== Staphylococcus aureus SAUSA300_1372 (Helicase Helix-turn-helix domain-containing protein) ==

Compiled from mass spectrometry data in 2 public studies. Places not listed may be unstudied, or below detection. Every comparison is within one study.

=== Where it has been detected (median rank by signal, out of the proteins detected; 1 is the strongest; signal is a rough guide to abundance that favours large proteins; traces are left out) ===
cultured cells; no. 1200 of 1900 (1 study)

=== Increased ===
growth on bovine serum vs growth on BHI, in Staphylococcus aureus JE2 (MRSA) cultures grown on agar: quantified only in Serum (n=5)

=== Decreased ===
growth in milk vs growth on bovine serum, in Staphylococcus aureus JE2 (MRSA) cultures grown on agar: 4.5× (n=5)